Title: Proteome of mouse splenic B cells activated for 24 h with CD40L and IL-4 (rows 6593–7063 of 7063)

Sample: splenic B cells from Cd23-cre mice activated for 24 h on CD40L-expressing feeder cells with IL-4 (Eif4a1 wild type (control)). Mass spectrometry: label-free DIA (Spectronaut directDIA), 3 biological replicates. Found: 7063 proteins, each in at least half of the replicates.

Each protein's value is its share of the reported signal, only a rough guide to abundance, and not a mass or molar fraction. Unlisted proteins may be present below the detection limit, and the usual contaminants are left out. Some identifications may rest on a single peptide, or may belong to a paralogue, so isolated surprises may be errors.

symbol,description,share (ppm)
Rbm43,RNA-binding protein 43,0.33
Mrs2,"Magnesium transporter MRS2 homolog, mitochondrial",0.33
Mus81,Structure-specific endonuclease subunit MUS81,0.33
Cop1,E3 ubiquitin-protein ligase COP1,0.33
Lnx2,Ligand of Numb protein X 2,0.33
Grn,Progranulin,0.33
Acbd5,Acyl-CoA-binding domain-containing protein 5,0.32
Thap4,Peroxynitrite isomerase THAP4,0.32
Gatad1,GATA zinc finger domain-containing protein 1,0.32
Zrsr2,U2 small nuclear ribonucleoprotein auxiliary factor 35 kDa subunit-related protein 2,0.32
Q99KU6,Bombesin receptor-activated protein C6orf89 homolog,0.32
Hmg20b,SWI/SNF-related matrix-associated actin-dependent regulator of chromatin subfamily E member 1-related,0.32
Grcc10,Protein C10,0.32
Neurl2,Neuralized-like protein 2,0.32
Dhrs3,Short-chain dehydrogenase/reductase 3,0.32
Acad8,"Isobutyryl-CoA dehydrogenase, mitochondrial",0.32
Il10rb,Interleukin-10 receptor subunit beta,0.32
Slc25a16,Solute carrier family 25 member 16,0.32
Cenpo,Centromere protein O,0.31
Dpy19l3,Protein C-mannosyl-transferase DPY19L3,0.31
Donson,Protein downstream neighbor of Son,0.31
Gtpbp6,Putative GTP-binding protein 6,0.31
Slc25a38,Mitochondrial glycine transporter,0.31
Dolk,Dolichol kinase,0.31
Polg,DNA polymerase subunit gamma-1,0.31
Alyref2,Aly/REF export factor 2,0.31
Pidd1,p53-induced death domain-containing protein 1,0.31
Mtnap1,Mitochondrial nucleoid-associated protein 1,0.31
Znf652,Zinc finger protein 652,0.31
Pof1b,Protein POF1B,0.31
Dxo,Decapping and exoribonuclease protein,0.31
Hdac9,Histone deacetylase 9,0.31
S100a16,Protein S100-A16,0.31
Armc5,Armadillo repeat-containing protein 5,0.31
Adprm,Manganese-dependent ADP-ribose/CDP-alcohol diphosphatase,0.31
Smyd4,Protein-lysine N-methyltransferase SMYD4,0.31
Pde4dip,Myomegalin,0.3
Dusp23,Dual specificity protein phosphatase 23,0.3
Bbs2,BBSome complex member BBS2,0.3
Arhgap19,Rho GTPase-activating protein 19,0.3
Gpatch2l,G patch domain-containing protein 2-like,0.3
RO60,RNA-binding protein Ro60,0.3
Dus4l,tRNA-dihydrouridine(20a/20b) synthase [NAD(P)+]-like,0.3
Jmjd8,JmjC domain-containing protein 8,0.3
Gramd1a,Protein Aster-A,0.3
Derl3,Derlin-3,0.3
Asxl2,Putative Polycomb group protein ASXL2,0.3
Mettl4,N(6)-adenine-specific methyltransferase METTL4,0.3
Anapc16,Anaphase-promoting complex subunit 16,0.3
Spib,Transcription factor Spi-B,0.3
Enkd1,Enkurin domain-containing protein 1,0.3
Btrc,F-box/WD repeat-containing protein 1A,0.3
B3gat3,Galactosylgalactosylxylosylprotein 3-beta-glucuronosyltransferase 3,0.29
Tagln3,Transgelin-3,0.29
Pex12,Peroxisome assembly protein 12,0.29
Cobl,Protein cordon-bleu,0.29
Samtor,S-adenosylmethionine sensor upstream of mTORC1,0.29
Taok1,Serine/threonine-protein kinase TAO1,0.29
Ube2l6,Ubiquitin/ISG15-conjugating enzyme E2 L6,0.29
Mis18bp1,Mis18-binding protein 1,0.29
Cep85,Centrosomal protein of 85 kDa,0.29
Phf21a,PHD finger protein 21A,0.29
Tspan14,Tetraspanin-14,0.29
Tmem179b,Transmembrane protein 179B,0.29
Alas1,"5-aminolevulinate synthase, non-specific, mitochondrial",0.29
Nfat5,Nuclear factor of activated T-cells 5,0.29
Flywch1,FLYWCH-type zinc finger-containing protein 1,0.29
Alg12,"Dol-P-Man:Man(7)GlcNAc(2)-PP-Dol alpha-1,6-mannosyltransferase",0.29
Zkscan3,Zinc finger protein with KRAB and SCAN domains 3,0.28
Prkra,Interferon-inducible double-stranded RNA-dependent protein kinase activator A,0.28
Ndrg1,Protein NDRG1,0.28
Apobec1,C->U-editing enzyme APOBEC-1,0.28
Btbd1,BTB/POZ domain-containing protein 1,0.28
Dtx2,Probable E3 ubiquitin-protein ligase DTX2,0.28
Stk36,Serine/threonine-protein kinase 36,0.28
Tmem65,Transmembrane protein 65,0.28
Nadsyn1,Glutamine-dependent NAD(+) synthetase,0.28
Golga1,Golgin subfamily A member 1,0.28
Zfyve27,Protrudin,0.28
Foxo3,Forkhead box protein O3,0.28
Wwox,WW domain-containing oxidoreductase,0.27
Fcho2,F-BAR domain only protein 2,0.27
Micall1,MICAL-like protein 1,0.27
Dhx32,Putative pre-mRNA-splicing factor ATP-dependent RNA helicase DHX32,0.27
Yod1,Ubiquitin thioesterase OTU1,0.27
Adipoq,Adiponectin,0.27
Msi1,RNA-binding protein Musashi homolog 1,0.27
Wrn,Bifunctional 3'-5' exonuclease/ATP-dependent helicase WRN,0.27
Oxnad1,Oxidoreductase NAD-binding domain-containing protein 1,0.27
Hsh2d,Hematopoietic SH2 domain-containing protein,0.27
Borcs8,BLOC-1-related complex subunit 8,0.27
Tmem161b,Transmembrane protein 161B,0.27
Knl1,Outer kinetochore KNL1 complex subunit KNL1,0.27
Cx3cl1,Fractalkine,0.27
Mgme1,Mitochondrial genome maintenance exonuclease 1,0.27
Nrros,Transforming growth factor beta activator LRRC33,0.27
Ufsp1,Ufm1-specific protease 1,0.27
Sass6,Spindle assembly abnormal protein 6 homolog,0.27
Jun,Transcription factor Jun,0.27
Trim3,Tripartite motif-containing protein 3,0.27
Dgat1,Diacylglycerol O-acyltransferase 1,0.27
Q9CWB7,Glutaredoxin-like protein C5orf63 homolog,0.27
Get1,Guided entry of tail-anchored proteins factor 1,0.27
Csad,Cysteine sulfinic acid decarboxylase,0.27
Tst,Thiosulfate sulfurtransferase,0.27
Tespa1,Protein TESPA1,0.27
Tnfsf9,Tumor necrosis factor ligand superfamily member 9,0.26
Mthfr,Methylenetetrahydrofolate reductase (NADPH),0.26
Atn1,Atrophin-1,0.26
Bpgm,Bisphosphoglycerate mutase,0.26
Lin37,Protein lin-37 homolog,0.26
Mier2,Mesoderm induction early response protein 2,0.26
Cd80,T-lymphocyte activation antigen CD80,0.26
Dclk2,Serine/threonine-protein kinase DCLK2,0.26
Gpat3,Glycerol-3-phosphate acyltransferase 3,0.26
Dnajc25,DnaJ homolog subfamily C member 25,0.26
Polk,DNA polymerase kappa,0.26
Tifa,TRAF-interacting protein with FHA domain-containing protein A,0.26
Rubcnl,Protein associated with UVRAG as autophagy enhancer,0.26
Igh-VJ558,Ig heavy chain V region 108A,0.26
Kmt2e,Inactive histone-lysine N-methyltransferase 2E,0.26
B4galt7,"Beta-1,4-galactosyltransferase 7",0.26
Tmem9,Proton-transporting V-type ATPase complex assembly regulator TMEM9,0.26
Ucp2,Dicarboxylate carrier UCP2,0.25
Tpst2,Protein-tyrosine sulfotransferase 2,0.25
Ak1,Adenylate kinase isoenzyme 1,0.25
Als2,Alsin,0.25
Sit1,Signaling threshold-regulating transmembrane adapter 1,0.25
Rcn3,Reticulocalbin-3,0.25
Resf1,Retroelement silencing factor 1,0.25
Smim26,"Gene model 561, (NCBI)",0.25
Slx4,Structure-specific endonuclease subunit SLX4,0.25
Csrp2,Cysteine and glycine-rich protein 2,0.25
Rab32,Ras-related protein Rab-32,0.25
Mnt,Max-binding protein MNT,0.25
Ifih1,Interferon-induced helicase C domain-containing protein 1,0.25
Mdm4,Protein Mdm4,0.25
Jarid2,Protein Jumonji,0.25
Smim11,Small integral membrane protein 11,0.25
Helq,Helicase POLQ-like,0.25
Zbtb48,Zinc finger and BTB domain-containing protein 48,0.24
Bscl2,Seipin,0.24
Ccndbp1,Cyclin-D1-binding protein 1,0.24
Peak1,Inactive tyrosine-protein kinase PEAK1,0.24
Pitpnm2,Membrane-associated phosphatidylinositol transfer protein 2,0.24
Hemgn,Hemogen,0.24
Klhl22,Kelch-like protein 22,0.24
Zeb2,Zinc finger E-box-binding homeobox 2,0.24
Zscan21,Zinc finger and SCAN domain-containing protein 21,0.24
Lgals8,Galectin-8,0.24
Spns1,Protein spinster homolog 1,0.24
Tusc3,Dolichyl-diphosphooligosaccharide--protein glycosyltransferase subunit TUSC3,0.24
Tysnd1,Peroxisomal leader peptide-processing protease,0.23
Znf385a,Zinc finger protein 385A,0.23
Lhpp,Phospholysine phosphohistidine inorganic pyrophosphate phosphatase,0.23
Ddx11,ATP-dependent DNA helicase DDX11,0.23
Slit1,Slit homolog 1 protein,0.23
Chchd7,Coiled-coil-helix-coiled-coil-helix domain-containing protein 7,0.23
Pim1,Serine/threonine-protein kinase pim-1,0.23
P3h1,Prolyl 3-hydroxylase 1,0.23
Ranbp6,Ran-binding protein 6,0.23
Stxbp1,Syntaxin-binding protein 1,0.23
Mettl25,Probable methyltransferase-like protein 25,0.23
Kifap3,Kinesin-associated protein 3,0.23
Plaat3,Phospholipase A and acyltransferase 3,0.22
Faap24,Fanconi anemia core complex-associated protein 24,0.22
Ttc19,"Tetratricopeptide repeat protein 19, mitochondrial",0.22
Rreb1,Ras-responsive element-binding protein 1,0.22
Gpatch2,G patch domain-containing protein 2,0.22
Pet100,"Protein PET100 homolog, mitochondrial",0.22
Pacrgl,PACRG-like protein,0.22
Mrnip,MRN complex-interacting protein,0.22
Chfr,E3 ubiquitin-protein ligase CHFR,0.22
Usp45,Ubiquitin carboxyl-terminal hydrolase 45,0.22
Mier3,Mesoderm induction early response protein 3,0.22
Cst3,Cystatin-C,0.22
Dpagt1,UDP-N-acetylglucosamine--dolichyl-phosphate N-acetylglucosaminephosphotransferase,0.22
Dnajb5,DnaJ homolog subfamily B member 5,0.22
Kmt5b,Histone-lysine N-methyltransferase KMT5B,0.22
Ormdl3,ORM1-like protein 3,0.22
Ttc32,Tetratricopeptide repeat protein 32,0.21
Pwwp2a,PWWP domain-containing protein 2A,0.21
Polg2,DNA polymerase subunit gamma-2,0.21
Fry,Protein furry homolog,0.21
Ticam1,TIR domain-containing adapter molecule 1,0.21
Homer3,Homer protein homolog 3,0.21
Slc25a40,Mitochondrial glutathione transporter SLC25A40,0.21
Rtel1,Regulator of telomere elongation helicase 1,0.21
Klhl36,Kelch-like protein 36,0.21
B4galt3,"Beta-1,4-galactosyltransferase 3",0.21
Slc25a26,Mitochondrial S-adenosylmethionine carrier protein,0.21
Nf1,Neurofibromin,0.21
Dcaf15,DDB1- and CUL4-associated factor 15,0.2
Hrob,Homologous recombination OB-fold protein,0.2
Znf319,Zinc finger protein 319,0.2
Nek6,Serine/threonine-protein kinase Nek6,0.2
Abl1,Tyrosine-protein kinase ABL1,0.2
Fam8a1,"Family with sequence similarity 8, member A1",0.2
Q91WD4,UPF0415 protein C7orf25 homolog,0.2
H3c1,Histone H3.1,0.2
Gimap3,GTPase IMAP family member 3,0.2
Slc39a6,Zinc transporter ZIP6,0.2
Ankrd54,Ankyrin repeat domain-containing protein 54,0.2
Tp53,Cellular tumor antigen p53,0.2
Itih2,Inter-alpha-trypsin inhibitor heavy chain H2,0.2
Fdxacb1,Ferredoxin-fold anticodon-binding domain-containing protein 1 homolog,0.2
Ckb,Creatine kinase B-type,0.2
Clec2i,C-type lectin domain family 2 member I,0.2
Gpr171,G-protein coupled receptor 171,0.2
Laptm5,Lysosomal-associated transmembrane protein 5,0.2
Dner,Delta and Notch-like epidermal growth factor-related receptor,0.19
Ercc5,DNA excision repair protein ERCC-5,0.19
Myo1f,Unconventional myosin-If,0.19
Shpk,Sedoheptulokinase,0.19
E4f1,Transcription factor E4F1,0.19
Pls3,Plastin-3,0.19
Mpp7,MAGUK p55 subfamily member 7,0.19
Mapk12,Mitogen-activated protein kinase 12,0.19
Zmynd19,Zinc finger MYND domain-containing protein 19,0.19
Lrr1,Leucine-rich repeat protein 1,0.19
Dap,Death-associated protein 1,0.19
Eme2,Structure-specific endonuclease subunit EME2,0.19
Sigirr,Single Ig IL-1-related receptor,0.19
Armc9,LisH domain-containing protein ARMC9,0.19
Znrf2,E3 ubiquitin-protein ligase ZNRF2,0.19
Mtfr1,Mitochondrial fission regulator 1,0.19
Mbd4,Methyl-CpG-binding domain protein 4,0.19
Gnptab,N-acetylglucosamine-1-phosphotransferase subunits alpha/beta,0.19
Bub1,Mitotic checkpoint serine/threonine-protein kinase BUB1,0.18
Ss18l2,SS18-like protein 2,0.18
Clcn6,H(+)/Cl(-) exchange transporter 6,0.18
Sclt1,Sodium channel and clathrin linker 1,0.18
Cyp4v2,Cytochrome P450 4V2,0.18
Otub2,Ubiquitin thioesterase OTUB2,0.18
Slc25a35,Solute carrier family 25 member 35,0.18
Mast3,Microtubule-associated serine/threonine-protein kinase 3,0.18
Fam120b,Constitutive coactivator of peroxisome proliferator-activated receptor gamma,0.18
Meak7,MTOR-associated protein MEAK7,0.18
Mapkap1,Target of rapamycin complex 2 subunit MAPKAP1,0.18
Rccd1,RCC1 domain-containing protein 1,0.18
Arf2,ADP-ribosylation factor 2,0.18
Gpatch3,G patch domain-containing protein 3,0.18
Ccnt2,Cyclin-T2,0.18
Galm,Galactose mutarotase,0.18
Dop1b,Protein DOP1B,0.18
Slc35a3,UDP-N-acetylglucosamine transporter,0.18
Evi2a,Protein EVI2A,0.18
Sesn3,Sestrin-3,0.18
Tmem63a,Mechanosensitive cation channel TMEM63A,0.18
Gng2,Guanine nucleotide-binding protein G(I)/G(S)/G(O) subunit gamma-2,0.18
Cpne2,Copine-2,0.18
Adam9,Disintegrin and metalloproteinase domain-containing protein 9,0.18
Phka2,"Phosphorylase b kinase regulatory subunit alpha, liver isoform",0.17
Atg4a,Cysteine protease ATG4A,0.17
Kctd1,BTB/POZ domain-containing protein KCTD1,0.17
Kif3a,Kinesin-like protein KIF3A,0.17
B3gnt8,"UDP-GlcNAc:betaGal beta-1,3-N-acetylglucosaminyltransferase 8",0.17
Znf609,Zinc finger protein 609,0.17
Rad51d,DNA repair protein RAD51 homolog 4,0.17
Pik3r2,Phosphatidylinositol 3-kinase regulatory subunit beta,0.17
Ptrh1,Probable peptidyl-tRNA hydrolase,0.17
Zmat3,Zinc finger matrin-type protein 3,0.17
Slc35c1,GDP-fucose transporter 1,0.17
Lyrm2,LYR motif-containing protein 2,0.16
Aga,N(4)-(beta-N-acetylglucosaminyl)-L-asparaginase,0.16
St8sia6,"Alpha-2,8-sialyltransferase 8F",0.16
Cbx2,Chromobox protein homolog 2,0.16
Cir1,Corepressor interacting with RBPJ 1,0.16
Rad51b,DNA repair protein RAD51 homolog 2,0.16
Fbxo21,F-box only protein 21,0.16
Tfe3,Transcription factor E3,0.16
Sh3bp5,SH3 domain-binding protein 5,0.16
Nhlrc3,NHL repeat-containing protein 3,0.16
Klhl25,Kelch-like protein 25,0.16
Serinc1,Serine incorporator 1,0.16
Gngt2,Guanine nucleotide-binding protein G(I)/G(S)/G(O) subunit gamma-T2,0.16
Heatr5a,HEAT repeat-containing protein 5A,0.16
Rnft1,E3 ubiquitin-protein ligase RNFT1,0.16
Dcaf10,DDB1- and CUL4-associated factor 10,0.16
Tbc1d23,TBC1 domain family member 23,0.16
Bnip3l,BCL2/adenovirus E1B 19 kDa protein-interacting protein 3-like,0.16
Bltp2,Bridge-like lipid transfer protein family member 2,0.15
Bad,Bcl2-associated agonist of cell death,0.15
Elmod2,ELMO domain-containing protein 2,0.15
Slc27a1,Long-chain fatty acid transport protein 1,0.15
Slc48a1,Heme transporter HRG1,0.15
Mtbp,Mdm2-binding protein,0.15
Atxn7l3,Ataxin-7-like protein 3,0.15
Tasp1,Threonine aspartase 1,0.15
A2m,Alpha-2-macroglobulin-P,0.15
Slc35f6,Solute carrier family 35 member F6,0.15
Znf746,Zinc finger protein 746,0.15
Zbed6,Zinc finger BED domain-containing protein 6,0.14
Fbxw15,F-box/WD repeat-containing protein 15,0.14
Casd1,N-acetylneuraminate (7)9-O-acetyltransferase,0.14
Wasl,Actin nucleation-promoting factor WASL,0.14
Ipp,Actin-binding protein IPP,0.14
Fbxo5,F-box only protein 5,0.14
Itgb7,Integrin beta-7,0.14
Sdf4,45 kDa calcium-binding protein,0.14
Znf276,Zinc finger protein 276,0.14
Kif14,Kinesin-like protein KIF14,0.14
P01643,Ig kappa chain V-V region MOPC 173,0.14
Snx25,Sorting nexin-25,0.14
Tmcc1,Transmembrane and coiled-coil domains protein 1,0.14
Papss2,Bifunctional 3'-phosphoadenosine 5'-phosphosulfate synthase 2,0.14
Mospd3,Motile sperm domain-containing protein 3,0.14
C2cd3,C2 domain-containing protein 3,0.14
Sntb2,Beta-2-syntrophin,0.14
Sgo2a,Shugoshin 2A,0.14
Snrnp25,U11/U12 small nuclear ribonucleoprotein 25 kDa protein,0.14
Cfp,Properdin,0.13
Serinc5,Serine incorporator 5,0.13
Homez,Homeobox and leucine zipper protein Homez,0.13
Nudt17,m7GpppN-mRNA hydrolase NUDT17,0.13
Usp32,Ubiquitin carboxyl-terminal hydrolase 32,0.13
St3gal1,"CMP-N-acetylneuraminate-beta-galactosamide-alpha-2,3-sialyltransferase 1",0.13
Pibf1,Progesterone immunomodulatory-binding factor 1,0.13
Skil,Ski-like protein,0.12
Ssh1,Protein phosphatase Slingshot homolog 1,0.12
Slc5a6,Sodium-dependent multivitamin transporter,0.12
Ubxn2b,UBX domain-containing protein 2B,0.12
Phka1,"Phosphorylase b kinase regulatory subunit alpha, skeletal muscle isoform",0.12
Atxn7l2,Ataxin 7-like 2,0.12
Arhgef9/Spata13/Arhgef4,Rho guanine nucleotide exchange factor 9,0.12
Setbp1,SET-binding protein,0.12
Dgkd,Diacylglycerol kinase delta,0.12
Lztr1,Leucine-zipper-like transcriptional regulator 1,0.12
Faap100,Fanconi anemia core complex-associated protein 100,0.12
Slc31a2,Protein SLC31A2,0.11
Klhl2,Kelch-like protein 2,0.11
Cyp2c37/Cyp2c50,Cytochrome P450 2C37,0.11
Cyb5d2,Neuferricin,0.11
Gtf3c6,General transcription factor 3C polypeptide 6,0.11
Anln,Anillin,0.11
Smpd1,Sphingomyelin phosphodiesterase,0.11
St3gal6,"Type 2 lactosamine alpha-2,3-sialyltransferase",0.11
Cramp1,Protein cramped-like,0.11
Q8R092,Protein C1orf43 homolog,0.11
Cep128,Centrosomal protein of 128 kDa,0.11
Ccdc69,Coiled-coil domain-containing protein 69,0.11
Dnajc14,DnaJ homolog subfamily C member 14,0.11
Kmt5a,N-lysine methyltransferase KMT5A,0.11
Ddhd1,Phospholipase DDHD1,0.1
Extl3,Exostosin-like 3,0.1
Prr11,Proline-rich protein 11,0.1
Mblac2,Acyl-coenzyme A thioesterase MBLAC2,0.1
Siae,Sialate O-acetylesterase,0.1
Srr,Serine racemase,0.1
Sirt4,"NAD-dependent protein lipoamidase sirtuin-4, mitochondrial",0.099
Smad1,Mothers against decapentaplegic homolog 1,0.099
Lrp10,Low-density lipoprotein receptor-related protein 10,0.099
Repin1,DNA-binding protein REPIN1,0.098
Pomt1,Protein O-mannosyl-transferase 1,0.098
Tcf4,Transcription factor 4,0.098
Ldlrap1,Low density lipoprotein receptor adapter protein 1,0.098
Chst10,Carbohydrate sulfotransferase 10,0.097
Slc25a42,Mitochondrial coenzyme A transporter SLC25A42,0.097
Ciita,MHC class II transactivator,0.096
Lat2,Linker for activation of T-cells family member 2,0.096
Eme1,Structure-specific endonuclease subunit EME1,0.096
Phaf1,Phagosome assembly factor 1,0.096
Extl2,Exostosin-like 2,0.096
Coa8,Cytochrome c oxidase assembly factor 8,0.095
Rhbdd2,Rhomboid domain-containing protein 2,0.095
Ccdc61,Centrosomal protein CCDC61,0.095
Smim7,Small integral membrane protein 7,0.095
Manba,Beta-mannosidase,0.094
Mlkl,Mixed lineage kinase domain-like protein,0.093
E2f8,Transcription factor E2F8,0.092
Tmem164,Transmembrane protein 164,0.09
Tm7sf2,Delta(14)-sterol reductase TM7SF2,0.089
Pigq,Phosphatidylinositol N-acetylglucosaminyltransferase subunit Q,0.089
Itga6,Integrin alpha-6,0.088
Lto1,Protein LTO1 homolog,0.088
Fam83g,Protein FAM83G,0.087
Blzf1,Golgin-45,0.087
Zdhhc18,Palmitoyltransferase ZDHHC18,0.087
Trim41,E3 ubiquitin-protein ligase TRIM41,0.086
Phlda3,Pleckstrin homology-like domain family A member 3,0.083
Pi4k2b,Phosphatidylinositol 4-kinase type 2-beta,0.083
Plcd1,"1-phosphatidylinositol 4,5-bisphosphate phosphodiesterase delta-1",0.081
Ebag9,Receptor-binding cancer antigen expressed on SiSo cells,0.081
Agl,"Amylo-1,6-glucosidase, 4-alpha-glucanotransferase",0.079
Ccdc88a,Girdin,0.079
Sipa1l1,Signal-induced proliferation-associated 1-like protein 1,0.078
Tm2d1,TM2 domain-containing protein 1,0.077
Q8C3W1,Uncharacterized protein C1orf198 homolog,0.077
Tmem260,Protein O-mannosyl-transferase TMEM260,0.076
Plpp1,Phospholipid phosphatase 1,0.076
Cfl2,Cofilin-2,0.076
Rlig1,RNA ligase 1,0.074
Limk1,LIM domain kinase 1,0.074
Fam168a,Protein FAM168A,0.072
Herc6,E3 ISG15--protein ligase Herc6,0.071
Slc19a2,Thiamine transporter 1,0.071
Erf,ETS domain-containing transcription factor ERF,0.071
Alg6,"Dolichyl pyrophosphate Man9GlcNAc2 alpha-1,3-glucosyltransferase",0.07
Nin,Ninein,0.07
Sacs,Sacsin,0.069
Jak2,Tyrosine-protein kinase JAK2,0.069
Tcf19,Transcription factor 19-like protein,0.069
Pdss1,All trans-polyprenyl-diphosphate synthase PDSS1,0.068
Cryab,Alpha-crystallin B chain,0.068
Ptp4a3,Protein tyrosine phosphatase type IVA 3,0.068
Slc10a7,Sodium/bile acid cotransporter 7,0.067
Tax1bp3,Tax1-binding protein 3,0.067
Pigv,"GPI alpha-1,6-mannosyltransferase 2",0.067
Ctnnd1,Catenin delta-1,0.067
Trim59,Tripartite motif-containing protein 59,0.067
P01750,Ig heavy chain V region 102,0.067
Osgepl1,"tRNA N6-adenosine threonylcarbamoyltransferase, mitochondrial",0.066
Ptpn3,Tyrosine-protein phosphatase non-receptor type 3,0.066
Ly96,Lymphocyte antigen 96,0.064
Nemp2,Nuclear envelope integral membrane protein 2,0.063
Cd93,Complement component C1q receptor,0.063
Pxmp4,Peroxisomal membrane protein 4,0.063
Cenpl,Centromere protein L,0.062
Plekhm1,Pleckstrin homology domain-containing family M member 1,0.061
Zhx3,Zinc fingers and homeoboxes protein 3,0.06
Slc26a2,Sulfate transporter,0.06
Rgl2,Ral guanine nucleotide dissociation stimulator-like 2,0.059
Talpid3,Protein TALPID3,0.059
Pkmyt1,Membrane-associated tyrosine- and threonine-specific cdc2-inhibitory kinase,0.058
Rcbtb1,RCC1 and BTB domain-containing protein 1,0.058
Pter,N-acetyltaurine hydrolase,0.057
Edem2,ER degradation-enhancing alpha-mannosidase-like protein 2,0.056
Fchsd1,F-BAR and double SH3 domains protein 1,0.056
Ccnd3,G1/S-specific cyclin-D3,0.053
Mynn,Myoneurin,0.053
Gtdc1,tRNA-queuosine alpha-mannosyltransferase,0.052
Znf518a,Zinc finger protein 518A,0.052
Prl7c1,Prolactin-7C1,0.052
Plscr3,Phospholipid scramblase 3,0.051
Ulk1,Serine/threonine-protein kinase ULK1,0.05
Itm2b,Integral membrane protein 2B,0.049
Fam43a,Protein FAM43A,0.049
Xlr5c,X-linked lymphocyte-regulated protein 5C,0.048
Accs,1-aminocyclopropane-1-carboxylate synthase-like protein 1,0.047
Nmnat1,Nicotinamide/nicotinic acid mononucleotide adenylyltransferase 1,0.047
Ppp6r2,Serine/threonine-protein phosphatase 6 regulatory subunit 2,0.046
Dpp7,Dipeptidyl peptidase 2,0.046
Foxred2,FAD-dependent oxidoreductase domain-containing protein 2,0.046
Det1,DET1 homolog,0.044
Pxdc1,PX domain-containing protein 1,0.039
Enpp1,Ectonucleotide pyrophosphatase/phosphodiesterase family member 1,0.039
Cbx6,Chromobox protein homolog 6,0.038
Zfp26,Zinc finger protein 26,0.035
Clk4,Dual specificity protein kinase CLK4,0.035
Fbxo11,F-box only protein 11,0.034
Zbtb46,Zinc finger and BTB domain-containing protein 46,0.032
Rnf168,E3 ubiquitin-protein ligase RNF168,0.032
Manbal,Protein MANBAL,0.031
Tlr12,Toll-like receptor 12,0.031
Slain1,SLAIN motif-containing protein 1,0.029
Map1lc3a,Microtubule-associated protein 1 light chain 3 alpha,0.029
Mknk2,MAP kinase-interacting serine/threonine-protein kinase 2,0.029
Camk2a,Calcium/calmodulin-dependent protein kinase type II subunit alpha,0.028
Kdelr1,ER lumen protein-retaining receptor 1,0.028
Ttc17,Tetratricopeptide repeat protein 17,0.027
Swsap1,ATPase SWSAP1,0.027
Mettl22,Methyltransferase-like protein 22,0.025
Oas2,2'-5'-oligoadenylate synthase 2,0.023
Scoc,Short coiled-coil protein,0.021
Fastkd3,"FAST kinase domain-containing protein 3, mitochondrial",0.019
Zfp292,Zinc finger protein 292,0.011
Rab3d,Ras-related protein Rab-3D,0.01
Vezt,Vezatin,0.0078
Tgm2,Protein-glutamine gamma-glutamyltransferase 2,0.0057
Fuca2,Plasma alpha-L-fucosidase,0.0028
Pde4b,Phosphodiesterase,0.0025